**pyrD – Dihydroorotate dehydrogenase (quinone) in Pseudomonas putida [Q88L40]**

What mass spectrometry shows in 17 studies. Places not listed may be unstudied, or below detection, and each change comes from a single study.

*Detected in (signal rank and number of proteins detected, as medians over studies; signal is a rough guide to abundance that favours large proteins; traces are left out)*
  cultured cells: rank 610 of 2000 (16 studies, middle half 520 to 720)

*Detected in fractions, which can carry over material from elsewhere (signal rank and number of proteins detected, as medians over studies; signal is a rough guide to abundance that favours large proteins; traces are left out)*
  cultured cells, membranes: rank 630 of 2400 (1 study)

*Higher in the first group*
  gacA deletion vs parent strain, in engineered Pseudomonas putida KT2440 strain 2162 cells: 1.6-fold (n=4)